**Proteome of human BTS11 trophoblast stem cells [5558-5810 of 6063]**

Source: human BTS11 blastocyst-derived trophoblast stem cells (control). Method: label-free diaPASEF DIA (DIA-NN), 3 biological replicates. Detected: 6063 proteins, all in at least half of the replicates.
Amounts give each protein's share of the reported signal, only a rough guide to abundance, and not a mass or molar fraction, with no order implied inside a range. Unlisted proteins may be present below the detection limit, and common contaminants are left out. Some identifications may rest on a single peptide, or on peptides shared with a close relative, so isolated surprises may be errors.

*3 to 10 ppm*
{"Gene": "AAMDC", "Accession": "Q9H7C9", "Protein": "Mth938 domain-containing protein"}
{"Gene": "AAR2", "Accession": "Q9Y312", "Protein": "Protein AAR2 homolog"}
{"Gene": "ABL2", "Accession": "P42684", "Protein": "Tyrosine-protein kinase ABL2"}
{"Gene": "ACTG1", "Accession": "P63261", "Protein": "Actin, cytoplasmic 2"}
{"Gene": "AKAP9", "Accession": "Q99996", "Protein": "A-kinase anchor protein 9"}
{"Gene": "AP5S1", "Accession": "Q9NUS5", "Protein": "AP-5 complex subunit sigma-1"}
{"Gene": "APOBEC3F/APOBEC3D/APOBEC3C", "Accession": "Q8IUX4", "Protein": "DNA dC->dU-editing enzyme APOBEC-3F"}
{"Gene": "ARHGAP21", "Accession": "Q5T5U3", "Protein": "Rho GTPase-activating protein 21"}
{"Gene": "ARHGAP29", "Accession": "Q52LW3", "Protein": "Rho GTPase-activating protein 29"}
{"Gene": "ARHGAP32", "Accession": "A7KAX9", "Protein": "Rho GTPase-activating protein 32"}
{"Gene": "ARL4D/ARL4C", "Accession": "P49703", "Protein": "ADP-ribosylation factor-like protein 4D"}
{"Gene": "ARNT", "Accession": "P27540", "Protein": "Aryl hydrocarbon receptor nuclear translocator"}
{"Gene": "ASRGL1", "Accession": "Q7L266", "Protein": "Isoaspartyl peptidase/L-asparaginase"}
{"Gene": "BCAR3", "Accession": "O75815", "Protein": "Breast cancer anti-estrogen resistance protein 3"}
{"Gene": "BCKDHB", "Accession": "P21953", "Protein": "2-oxoisovalerate dehydrogenase subunit beta, mitochondrial"}
{"Gene": "BIRC3/BIRC2", "Accession": "Q13489", "Protein": "Baculoviral IAP repeat-containing protein 3"}
{"Gene": "BLOC1S5", "Accession": "Q8TDH9", "Protein": "Biogenesis of lysosome-related organelles complex 1 subunit 5"}
{"Gene": "BNIP2", "Accession": "Q12982", "Protein": "BCL2/adenovirus E1B 19 kDa protein-interacting protein 2"}
{"Gene": "BOD1/BOD1L2", "Accession": "Q96IK1", "Protein": "Biorientation of chromosomes in cell division protein 1"}
{"Gene": "BOLA3", "Accession": "Q53S33", "Protein": "BolA-like protein 3"}
{"Gene": "BORCS6", "Accession": "Q96GS4", "Protein": "BLOC-1-related complex subunit 6"}
{"Gene": "BRD3", "Accession": "Q15059", "Protein": "Bromodomain-containing protein 3"}
{"Gene": "BRD7", "Accession": "Q9NPI1", "Protein": "Bromodomain-containing protein 7"}
{"Gene": "BRD8", "Accession": "Q9H0E9", "Protein": "Bromodomain-containing protein 8"}
{"Gene": "BTBD2", "Accession": "Q9BX70", "Protein": "BTB/POZ domain-containing protein 2"}
{"Gene": "CACUL1", "Accession": "Q86Y37", "Protein": "CDK2-associated and cullin domain-containing protein 1"}
{"Gene": "CARD11", "Accession": "Q9BXL7", "Protein": "Caspase recruitment domain-containing protein 11"}
{"Gene": "CCDC50", "Accession": "Q8IVM0", "Protein": "Coiled-coil domain-containing protein 50"}
{"Gene": "CDC25B", "Accession": "P30305", "Protein": "M-phase inducer phosphatase 2"}
{"Gene": "CDC42BPG", "Accession": "Q6DT37", "Protein": "Serine/threonine-protein kinase MRCK gamma"}
{"Gene": "CDCA5", "Accession": "Q96FF9", "Protein": "Sororin"}
{"Gene": "CHAC2", "Accession": "Q8WUX2", "Protein": "Glutathione-specific gamma-glutamylcyclotransferase 2"}
{"Gene": "CHAF1A", "Accession": "Q13111", "Protein": "Chromatin assembly factor 1 subunit A"}
{"Gene": "CINP", "Accession": "Q9BW66", "Protein": "Cyclin-dependent kinase 2-interacting protein"}
{"Gene": "CLMP", "Accession": "Q9H6B4", "Protein": "CXADR-like membrane protein"}
{"Gene": "CLSTN1", "Accession": "O94985", "Protein": "Calsyntenin-1"}
{"Gene": "CLSTN3", "Accession": "Q9BQT9", "Protein": "Calsyntenin-3"}
{"Gene": "CNNM3", "Accession": "Q8NE01", "Protein": "Metal transporter CNNM3"}
{"Gene": "CNOT6L/CNOT6", "Accession": "Q96LI5", "Protein": "CCR4-NOT transcription complex subunit 6-like"}
{"Gene": "COA4", "Accession": "Q9NYJ1", "Protein": "Cytochrome c oxidase assembly factor 4 homolog, mitochondrial"}
{"Gene": "COMMD7", "Accession": "Q86VX2", "Protein": "COMM domain-containing protein 7"}
{"Gene": "COMTD1", "Accession": "Q86VU5", "Protein": "Catechol O-methyltransferase domain-containing protein 1"}
{"Gene": "COQ6", "Accession": "Q9Y2Z9", "Protein": "Ubiquinone biosynthesis monooxygenase COQ6, mitochondrial"}
{"Gene": "COQ8A", "Accession": "Q8NI60", "Protein": "Atypical kinase COQ8A, mitochondrial"}
{"Gene": "CORO2A", "Accession": "Q92828", "Protein": "Coronin-2A"}
{"Gene": "COX18", "Accession": "Q8N8Q8", "Protein": "Cytochrome c oxidase assembly protein COX18, mitochondrial"}
{"Gene": "CRADD", "Accession": "P78560", "Protein": "Death domain-containing protein CRADD"}
{"Gene": "CRTC3", "Accession": "Q6UUV7", "Protein": "CREB-regulated transcription coactivator 3"}
{"Gene": "CTNNAL1", "Accession": "Q9UBT7", "Protein": "Alpha-catulin"}
{"Gene": "CWF19L2", "Accession": "Q2TBE0", "Protein": "CWF19-like protein 2"}
{"Gene": "CYTH1", "Accession": "Q15438", "Protein": "Cytohesin-1"}
{"Gene": "DCAF11", "Accession": "Q8TEB1", "Protein": "DDB1- and CUL4-associated factor 11"}
{"Gene": "DCAF5", "Accession": "Q96JK2", "Protein": "DDB1- and CUL4-associated factor 5"}
{"Gene": "DDHD2", "Accession": "O94830", "Protein": "Triacylglycerol hydrolase DDHD2"}
{"Gene": "DGKD", "Accession": "Q16760", "Protein": "Diacylglycerol kinase delta"}
{"Gene": "DHRS11", "Accession": "Q6UWP2", "Protein": "Dehydrogenase/reductase SDR family member 11"}
{"Gene": "DIPK1A", "Accession": "Q5T7M9", "Protein": "Divergent protein kinase domain 1A"}
{"Gene": "DKK3", "Accession": "Q9UBP4", "Protein": "Dickkopf-related protein 3"}
{"Gene": "DMXL1", "Accession": "Q9Y485", "Protein": "DmX-like protein 1"}
{"Gene": "DNMT3A", "Accession": "Q9Y6K1", "Protein": "DNA (cytosine-5)-methyltransferase 3A"}
{"Gene": "DOP1B", "Accession": "Q9Y3R5", "Protein": "Protein DOP1B"}
{"Gene": "DPY19L1", "Accession": "Q2PZI1", "Protein": "Protein C-mannosyl-transferase DPY19L1"}
{"Gene": "DTNBP1", "Accession": "Q96EV8", "Protein": "Dysbindin"}
{"Gene": "DYM", "Accession": "Q7RTS9", "Protein": "Dymeclin"}
{"Gene": "DYNLRB1", "Accession": "Q9NP97", "Protein": "Dynein light chain roadblock-type 1"}
{"Gene": "DYNLT3", "Accession": "P51808", "Protein": "Dynein light chain Tctex-type 3"}
{"Gene": "DYSF/MYOF", "Accession": "O75923", "Protein": "Dysferlin"}
{"Gene": "ECT2", "Accession": "Q9H8V3", "Protein": "Protein ECT2"}
{"Gene": "ERAP1", "Accession": "Q9NZ08", "Protein": "Endoplasmic reticulum aminopeptidase 1"}
{"Gene": "ETNK1", "Accession": "Q9HBU6", "Protein": "Ethanolamine kinase 1"}
{"Gene": "FAIM", "Accession": "Q9NVQ4", "Protein": "Fas apoptotic inhibitory molecule 1"}
{"Gene": "FAM177A1", "Accession": "Q8N128", "Protein": "Protein FAM177A1"}
{"Gene": "FAM76A", "Accession": "Q8TAV0", "Protein": "Protein FAM76A"}
{"Gene": "FAM8A1", "Accession": "Q9UBU6", "Protein": "Protein FAM8A1"}
{"Gene": "FARP2", "Accession": "O94887", "Protein": "FERM, ARHGEF and pleckstrin domain-containing protein 2"}
{"Gene": "FERRY3", "Accession": "Q9NQ89", "Protein": "Ferry endosomal RAB5 effector complex subunit 3"}
{"Gene": "FGFR1/FGFR2/FGFR4/…", "Accession": "P11362", "Protein": "Fibroblast growth factor receptor 1"}
{"Gene": "FIGNL1", "Accession": "Q6PIW4", "Protein": "Fidgetin-like protein 1"}
{"Gene": "FKBP7", "Accession": "Q9Y680", "Protein": "Peptidyl-prolyl cis-trans isomerase FKBP7"}
{"Gene": "FKRP", "Accession": "Q9H9S5", "Protein": "Ribitol 5-phosphate transferase FKRP"}
{"Gene": "FMC1", "Accession": "Q96HJ9", "Protein": "Protein FMC1 homolog"}
{"Gene": "FMNL1/FMNL2", "Accession": "O95466", "Protein": "Formin-like protein 1"}
{"Gene": "FRA10AC1", "Accession": "Q70Z53", "Protein": "Protein FRA10AC1"}
{"Gene": "GBP2", "Accession": "P32456", "Protein": "Guanylate-binding protein 2"}
{"Gene": "GLRX", "Accession": "P35754", "Protein": "Glutaredoxin-1"}
{"Gene": "GMEB2", "Accession": "Q9UKD1", "Protein": "Glucocorticoid modulatory element-binding protein 2"}
{"Gene": "GOLIM4", "Accession": "O00461", "Protein": "Golgi integral membrane protein 4"}
{"Gene": "GOLT1B", "Accession": "Q9Y3E0", "Protein": "Vesicle transport protein GOT1B"}
{"Gene": "GPRC5A", "Accession": "Q8NFJ5", "Protein": "Retinoic acid-induced protein 3"}
{"Gene": "GYG2", "Accession": "O15488", "Protein": "Glycogenin-2"}
{"Gene": "HAUS1", "Accession": "Q96CS2", "Protein": "HAUS augmin-like complex subunit 1"}
{"Gene": "HAUS2", "Accession": "Q9NVX0", "Protein": "HAUS augmin-like complex subunit 2"}
{"Gene": "HERPUD2", "Accession": "Q9BSE4", "Protein": "Homocysteine-responsive endoplasmic reticulum-resident ubiquitin-like domain member 2 protein"}
{"Gene": "HIRA", "Accession": "P54198", "Protein": "Protein HIRA"}
{"Gene": "HMGN1", "Accession": "P05114", "Protein": "Non-histone chromosomal protein HMG-14"}
{"Gene": "HPS3", "Accession": "Q969F9", "Protein": "BLOC-2 complex member HPS3"}
{"Gene": "HPS5", "Accession": "Q9UPZ3", "Protein": "BLOC-2 complex member HPS5"}
{"Gene": "HS6ST2", "Accession": "Q96MM7", "Protein": "Heparan-sulfate 6-O-sulfotransferase 2"}
{"Gene": "HSP90AA2P", "Accession": "Q14568", "Protein": "Heat shock protein HSP 90-alpha A2"}
{"Gene": "HYCC1", "Accession": "Q9BYI3", "Protein": "Hyccin"}
{"Gene": "IL17RA", "Accession": "Q96F46", "Protein": "Interleukin-17 receptor A"}
{"Gene": "INPP5F", "Accession": "Q9Y2H2", "Protein": "Phosphatidylinositide phosphatase SAC2"}
{"Gene": "INPP5K", "Accession": "Q9BT40", "Protein": "Inositol polyphosphate 5-phosphatase K"}
{"Gene": "INTS12", "Accession": "Q96CB8", "Protein": "Integrator complex subunit 12"}
{"Gene": "INTS5", "Accession": "Q6P9B9", "Protein": "Integrator complex subunit 5"}
{"Gene": "IPO13", "Accession": "O94829", "Protein": "Importin-13"}
{"Gene": "ISCA2", "Accession": "Q86U28", "Protein": "Iron-sulfur cluster assembly 2 homolog, mitochondrial"}
{"Gene": "ITPKB/ITPKC", "Accession": "P27987", "Protein": "Inositol-trisphosphate 3-kinase B"}
{"Gene": "KANK2", "Accession": "Q63ZY3", "Protein": "KN motif and ankyrin repeat domain-containing protein 2"}
{"Gene": "KAT7", "Accession": "O95251", "Protein": "Histone acetyltransferase KAT7"}
{"Gene": "KBTBD8", "Accession": "Q8NFY9", "Protein": "Kelch repeat and BTB domain-containing protein 8"}
{"Gene": "KCTD21/KCTD1", "Accession": "Q4G0X4", "Protein": "BTB/POZ domain-containing protein KCTD21"}
{"Gene": "KEAP1", "Accession": "Q14145", "Protein": "Kelch-like ECH-associated protein 1"}
{"Gene": "KIF15", "Accession": "Q9NS87", "Protein": "Kinesin-like protein KIF15"}
{"Gene": "KIF20A", "Accession": "O95235", "Protein": "Kinesin-like protein KIF20A"}
{"Gene": "KIF3B/KIF3A", "Accession": "O15066", "Protein": "Kinesin-like protein KIF3B"}
{"Gene": "KLHL22", "Accession": "Q53GT1", "Protein": "Kelch-like protein 22"}
{"Gene": "KLHL42", "Accession": "Q9P2K6", "Protein": "Kelch-like protein 42"}
{"Gene": "L3MBTL3", "Accession": "Q96JM7", "Protein": "Lethal(3)malignant brain tumor-like protein 3"}
{"Gene": "LDHD", "Accession": "Q86WU2", "Protein": "Probable D-lactate dehydrogenase, mitochondrial"}
{"Gene": "LIMK1/LIMK2", "Accession": "P53667", "Protein": "LIM domain kinase 1"}
{"Gene": "LOXL2", "Accession": "Q9Y4K0", "Protein": "Lysyl oxidase homolog 2"}
{"Gene": "LRRC8A", "Accession": "Q8IWT6", "Protein": "Volume-regulated anion channel subunit LRRC8A"}
{"Gene": "MANBAL", "Accession": "Q9NQG1", "Protein": "Protein MANBAL"}
{"Gene": "MCFD2", "Accession": "Q8NI22", "Protein": "Multiple coagulation factor deficiency protein 2"}
{"Gene": "MECP2", "Accession": "P51608", "Protein": "Methyl-CpG-binding protein 2"}
{"Gene": "MED12", "Accession": "Q93074", "Protein": "Mediator of RNA polymerase II transcription subunit 12"}
{"Gene": "MED13", "Accession": "Q9UHV7", "Protein": "Mediator of RNA polymerase II transcription subunit 13"}
{"Gene": "MED30", "Accession": "Q96HR3", "Protein": "Mediator of RNA polymerase II transcription subunit 30"}
{"Gene": "MEF2D", "Accession": "Q14814", "Protein": "Myocyte-specific enhancer factor 2D"}
{"Gene": "MFF", "Accession": "Q9GZY8", "Protein": "Mitochondrial fission factor"}
{"Gene": "MGA", "Accession": "Q8IWI9", "Protein": "MAX gene-associated protein"}
{"Gene": "MIER3", "Accession": "Q7Z3K6", "Protein": "Mesoderm induction early response protein 3"}
{"Gene": "MINK1", "Accession": "Q8N4C8", "Protein": "Misshapen-like kinase 1"}
{"Gene": "MMTAG2", "Accession": "Q9BU76", "Protein": "Multiple myeloma tumor-associated protein 2"}
{"Gene": "MORC1/MORC2", "Accession": "Q86VD1", "Protein": "MORC family CW-type zinc finger protein 1"}
{"Gene": "MRPL33", "Accession": "O75394", "Protein": "Large ribosomal subunit protein bL33m"}
{"Gene": "MTMR3/MTMR4", "Accession": "Q13615", "Protein": "Phosphatidylinositol-3,5-bisphosphate 3-phosphatase MTMR3"}
{"Gene": "MYO10", "Accession": "Q9HD67", "Protein": "Unconventional myosin-X"}
{"Gene": "MYO5C/MYO5B/MYO5A", "Accession": "Q9NQX4", "Protein": "Unconventional myosin-Vc"}
{"Gene": "NAGLU", "Accession": "P54802", "Protein": "Alpha-N-acetylglucosaminidase"}
{"Gene": "NAPB", "Accession": "Q9H115", "Protein": "Beta-soluble NSF attachment protein"}
{"Gene": "NAV2", "Accession": "Q8IVL1", "Protein": "Neuron navigator 2"}
{"Gene": "NDE1", "Accession": "Q9NXR1", "Protein": "Nuclear distribution protein nudE homolog 1"}
{"Gene": "NF2", "Accession": "P35240", "Protein": "Merlin"}
{"Gene": "NFATC2", "Accession": "Q13469", "Protein": "Nuclear factor of activated T-cells, cytoplasmic 2"}
{"Gene": "NHSL1", "Accession": "Q5SYE7", "Protein": "NHS-like protein 1"}
{"Gene": "NIPA1", "Accession": "Q7RTP0", "Protein": "Magnesium transporter NIPA1"}
{"Gene": "NOTCH2", "Accession": "Q04721", "Protein": "Neurogenic locus notch homolog protein 2"}
{"Gene": "NT5DC2", "Accession": "Q9H857", "Protein": "5'-nucleotidase domain-containing protein 2"}
{"Gene": "NUDT19", "Accession": "A8MXV4", "Protein": "Acyl-coenzyme A diphosphatase NUDT19"}
{"Gene": "ORC6", "Accession": "Q9Y5N6", "Protein": "Origin recognition complex subunit 6"}
{"Gene": "OSBPL1A", "Accession": "Q9BXW6", "Protein": "Oxysterol-binding protein-related protein 1"}
{"Gene": "OTUD7B", "Accession": "Q6GQQ9", "Protein": "OTU domain-containing protein 7B"}
{"Gene": "OXSM", "Accession": "Q9NWU1", "Protein": "3-oxoacyl-[acyl-carrier-protein] synthase, mitochondrial"}
{"Gene": "PACC1", "Accession": "Q9H813", "Protein": "Proton-activated chloride channel"}
{"Gene": "PCF11", "Accession": "O94913", "Protein": "Pre-mRNA cleavage complex 2 protein Pcf11"}
{"Gene": "PDE4DIP", "Accession": "Q5VU43", "Protein": "Myomegalin"}
{"Gene": "PEX19", "Accession": "P40855", "Protein": "Peroxisomal biogenesis factor 19"}
{"Gene": "PGS1", "Accession": "Q32NB8", "Protein": "CDP-diacylglycerol--glycerol-3-phosphate 3-phosphatidyltransferase, mitochondrial"}
{"Gene": "PIAS1/PIAS2", "Accession": "O75925", "Protein": "E3 SUMO-protein ligase PIAS1"}
{"Gene": "PIP4P1", "Accession": "Q86T03", "Protein": "Type 1 phosphatidylinositol 4,5-bisphosphate 4-phosphatase"}
{"Gene": "PKN1", "Accession": "Q16512", "Protein": "Serine/threonine-protein kinase N1"}
{"Gene": "PLPP6", "Accession": "Q8IY26", "Protein": "Polyisoprenoid diphosphate/phosphate phosphohydrolase PLPP6"}
{"Gene": "POLR3B", "Accession": "Q9NW08", "Protein": "DNA-directed RNA polymerase III subunit RPC2"}
{"Gene": "PPIC", "Accession": "P45877", "Protein": "Peptidyl-prolyl cis-trans isomerase C"}
{"Gene": "PRKACB", "Accession": "P22694", "Protein": "cAMP-dependent protein kinase catalytic subunit beta"}
{"Gene": "PRPF40B", "Accession": "Q6NWY9", "Protein": "Pre-mRNA-processing factor 40 homolog B"}
{"Gene": "PTPN14/PTPN21", "Accession": "Q15678", "Protein": "Tyrosine-protein phosphatase non-receptor type 14"}
{"Gene": "PTPRA", "Accession": "P18433", "Protein": "Receptor-type tyrosine-protein phosphatase alpha"}
{"Gene": "PUS7L", "Accession": "Q9H0K6", "Protein": "Pseudouridylate synthase PUS7L"}
{"Gene": "RAB30", "Accession": "Q15771", "Protein": "Ras-related protein Rab-30"}
{"Gene": "RAB3IL1", "Accession": "Q8TBN0", "Protein": "Guanine nucleotide exchange factor for Rab-3A"}
{"Gene": "RAB6C/RAB6D", "Accession": "Q9H0N0", "Protein": "Ras-related protein Rab-6C"}
{"Gene": "RALGAPA2", "Accession": "Q2PPJ7", "Protein": "Ral GTPase-activating protein subunit alpha-2"}
{"Gene": "RASGRP2", "Accession": "Q7LDG7", "Protein": "RAS guanyl-releasing protein 2"}
{"Gene": "RBFOX2/RBFOX1", "Accession": "O43251", "Protein": "RNA binding protein fox-1 homolog 2"}
{"Gene": "RBM15B", "Accession": "Q8NDT2", "Protein": "Putative RNA-binding protein 15B"}
{"Gene": "RBM45", "Accession": "Q8IUH3", "Protein": "RNA-binding protein 45"}
{"Gene": "RHBDD2", "Accession": "Q6NTF9", "Protein": "Rhomboid domain-containing protein 2"}
{"Gene": "RIC1", "Accession": "Q4ADV7", "Protein": "Guanine nucleotide exchange factor subunit RIC1"}
{"Gene": "RINT1", "Accession": "Q6NUQ1", "Protein": "RAD50-interacting protein 1"}
{"Gene": "RIOK2", "Accession": "Q9BVS4", "Protein": "Serine/threonine-protein kinase RIO2"}
{"Gene": "RNASET2", "Accession": "O00584", "Protein": "Ribonuclease T2"}
{"Gene": "RNF121", "Accession": "Q9H920", "Protein": "E3 ubiquitin ligase RNF121"}
{"Gene": "RNF14", "Accession": "Q9UBS8", "Protein": "E3 ubiquitin-protein ligase RNF14"}
{"Gene": "RPS6KB2", "Accession": "Q9UBS0", "Protein": "Ribosomal protein S6 kinase beta-2"}
{"Gene": "RREB1", "Accession": "Q92766", "Protein": "Ras-responsive element-binding protein 1"}
{"Gene": "RRN3", "Accession": "Q9NYV6", "Protein": "RNA polymerase I-specific transcription initiation factor RRN3"}
{"Gene": "SAC3D1", "Accession": "A6NKF1", "Protein": "SAC3 domain-containing protein 1"}
{"Gene": "SARAF", "Accession": "Q96BY9", "Protein": "Store-operated calcium entry-associated regulatory factor"}
{"Gene": "SEPTIN3", "Accession": "Q9UH03", "Protein": "Neuronal-specific septin-3"}
{"Gene": "SERPINB8/SERPINB9", "Accession": "P50452", "Protein": "Serpin B8"}
{"Gene": "SETMAR", "Accession": "Q53H47", "Protein": "Histone-lysine N-methyltransferase SETMAR"}
{"Gene": "SH3D19", "Accession": "Q5HYK7", "Protein": "SH3 domain-containing protein 19"}
{"Gene": "SHOC2", "Accession": "Q9UQ13", "Protein": "Leucine-rich repeat protein SHOC-2"}
{"Gene": "SIAE", "Accession": "Q9HAT2", "Protein": "Sialate O-acetylesterase"}
{"Gene": "SIRT2", "Accession": "Q8IXJ6", "Protein": "NAD-dependent protein deacetylase sirtuin-2"}
{"Gene": "SLC1A4", "Accession": "P43007", "Protein": "Neutral amino acid transporter A"}
{"Gene": "SLC22A5", "Accession": "O76082", "Protein": "Organic cation/carnitine transporter 2"}
{"Gene": "SLC25A16", "Accession": "P16260", "Protein": "Solute carrier family 25 member 16"}
{"Gene": "SLC29A2", "Accession": "Q14542", "Protein": "Equilibrative nucleoside transporter 2"}
{"Gene": "SLC38A2", "Accession": "Q96QD8", "Protein": "Sodium-coupled neutral amino acid symporter 2"}
{"Gene": "SLC38A7", "Accession": "Q9NVC3", "Protein": "Sodium-coupled neutral amino acid transporter 7"}
{"Gene": "SLC41A3", "Accession": "Q96GZ6", "Protein": "Solute carrier family 41 member 3"}
{"Gene": "SMAD9/SMAD3/SMAD2", "Accession": "O15198", "Protein": "Mothers against decapentaplegic homolog 9"}
{"Gene": "SMIM26", "Accession": "A0A096LP01", "Protein": "Small integral membrane protein 26"}
{"Gene": "SNIP1", "Accession": "Q8TAD8", "Protein": "Smad nuclear-interacting protein 1"}
{"Gene": "SNX7", "Accession": "Q9UNH6", "Protein": "Sorting nexin-7"}
{"Gene": "SOWAHC", "Accession": "Q53LP3", "Protein": "Ankyrin repeat domain-containing protein SOWAHC"}
{"Gene": "SP3", "Accession": "Q02447", "Protein": "Transcription factor Sp3"}
{"Gene": "SPAG1", "Accession": "Q07617", "Protein": "Sperm-associated antigen 1"}
{"Gene": "SPC25", "Accession": "Q9HBM1", "Protein": "Kinetochore protein Spc25"}
{"Gene": "SPEN", "Accession": "Q96T58", "Protein": "Msx2-interacting protein"}
{"Gene": "SRCAP", "Accession": "Q6ZRS2", "Protein": "Helicase SRCAP"}
{"Gene": "SRSF8", "Accession": "Q9BRL6", "Protein": "Serine/arginine-rich splicing factor 8"}
{"Gene": "STAT5A/STAT5B", "Accession": "P42229", "Protein": "Signal transducer and activator of transcription 5A"}
{"Gene": "STK11IP", "Accession": "Q8N1F8", "Protein": "Serine/threonine-protein kinase 11-interacting protein"}
{"Gene": "SURF1", "Accession": "Q15526", "Protein": "Surfeit locus protein 1"}
{"Gene": "TAOK2", "Accession": "Q9UL54", "Protein": "Serine/threonine-protein kinase TAO2"}
{"Gene": "TBCK", "Accession": "Q8TEA7", "Protein": "TBC domain-containing protein kinase-like protein"}
{"Gene": "TDG", "Accession": "Q13569", "Protein": "G/T mismatch-specific thymine DNA glycosylase"}
{"Gene": "TLR7", "Accession": "Q9NYK1", "Protein": "Toll-like receptor 7"}
{"Gene": "TMEM131", "Accession": "Q92545", "Protein": "Transmembrane protein 131"}
{"Gene": "TMEM168", "Accession": "Q9H0V1", "Protein": "Transmembrane protein 168"}
{"Gene": "TMEM50A", "Accession": "O95807", "Protein": "Transmembrane protein 50A"}
{"Gene": "TMEM62", "Accession": "Q0P6H9", "Protein": "Transmembrane protein 62"}
{"Gene": "TMEM9", "Accession": "Q9P0T7", "Protein": "Proton-transporting V-type ATPase complex assembly regulator TMEM9"}
{"Gene": "TNFAIP3", "Accession": "P21580", "Protein": "Tumor necrosis factor alpha-induced protein 3"}
{"Gene": "TNFRSF10C", "Accession": "O14798", "Protein": "Tumor necrosis factor receptor superfamily member 10C"}
{"Gene": "TNFRSF1B", "Accession": "P20333", "Protein": "Tumor necrosis factor receptor superfamily member 1B"}
{"Gene": "TNRC6B", "Accession": "Q9UPQ9", "Protein": "Trinucleotide repeat-containing gene 6B protein"}
{"Gene": "TOP3B", "Accession": "O95985", "Protein": "DNA topoisomerase 3-beta-1"}
{"Gene": "TRIM26", "Accession": "Q12899", "Protein": "Tripartite motif-containing protein 26"}
{"Gene": "TRIT1", "Accession": "Q9H3H1", "Protein": "tRNA dimethylallyltransferase"}
{"Gene": "TSC1", "Accession": "Q92574", "Protein": "Hamartin"}
{"Gene": "TSEN15", "Accession": "Q8WW01", "Protein": "tRNA-splicing endonuclease subunit Sen15"}
{"Gene": "TSEN2", "Accession": "Q8NCE0", "Protein": "tRNA-splicing endonuclease subunit Sen2"}
{"Gene": "TUBGCP5", "Accession": "Q96RT8", "Protein": "Gamma-tubulin complex component 5"}
{"Gene": "UBAP1", "Accession": "Q9NZ09", "Protein": "Ubiquitin-associated protein 1"}
{"Gene": "UBL3", "Accession": "O95164", "Protein": "Ubiquitin-like protein 3"}
{"Gene": "UCK1", "Accession": "Q9HA47", "Protein": "Uridine-cytidine kinase 1"}
{"Gene": "UEVLD", "Accession": "Q8IX04", "Protein": "Ubiquitin-conjugating enzyme E2 variant 3"}
{"Gene": "URI1", "Accession": "O94763", "Protein": "Unconventional prefoldin RPB5 interactor 1"}
{"Gene": "VPS13D", "Accession": "Q5THJ4", "Protein": "Intermembrane lipid transfer protein VPS13D"}
{"Gene": "WDR47", "Accession": "O94967", "Protein": "WD repeat-containing protein 47"}
{"Gene": "WDR76", "Accession": "Q9H967", "Protein": "WD repeat-containing protein 76"}
{"Gene": "WEE1", "Accession": "P30291", "Protein": "Wee1-like protein kinase"}
{"Gene": "WRAP53", "Accession": "Q9BUR4", "Protein": "Telomerase Cajal body protein 1"}
{"Gene": "XPR1", "Accession": "Q9UBH6", "Protein": "Solute carrier family 53 member 1"}
{"Gene": "ZCCHC17", "Accession": "Q9NP64", "Protein": "Zinc finger CCHC domain-containing protein 17"}
{"Gene": "ZNF609", "Accession": "O15014", "Protein": "Zinc finger protein 609"}
{"Gene": "ZWILCH", "Accession": "Q9H900", "Protein": "Protein zwilch homolog"}